BAG family molecular chaperone regulator 5, mitochondrial (BAG5), Arabidopsis thaliana

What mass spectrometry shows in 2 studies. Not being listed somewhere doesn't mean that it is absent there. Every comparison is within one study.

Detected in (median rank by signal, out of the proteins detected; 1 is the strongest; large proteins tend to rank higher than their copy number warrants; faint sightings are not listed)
* seed — no. 4500 of 7800 (1 study)

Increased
* seeds of Arabidopsis thaliana accession Cvi-0 vs seeds of Arabidopsis thaliana accession Col-0 | Cvi-0 vs Col-0, imbibed seeds, polysomal fraction | 3.1-fold (n=3)

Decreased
* seeds of Arabidopsis thaliana accession Col-0 | imbibed (48 h) vs freshly harvested seeds, polysomal fraction | 6.4-fold (n=3)